Title: TG 20:3_18:2_20:3

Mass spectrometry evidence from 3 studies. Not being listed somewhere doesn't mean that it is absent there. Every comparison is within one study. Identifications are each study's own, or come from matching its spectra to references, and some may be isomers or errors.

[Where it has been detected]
* blood plasma (Homo sapiens)  1 study
* lung (Mus musculus)  1 study
* lung (Mus musculus with Mycobacterium tuberculosis)  1 study
* bone marrow-derived macrophages (Mus musculus)  1 study

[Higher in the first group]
* bone marrow-derived macrophages from mice; LPS plus IFNγ vs untreated: 2.3x (n=4)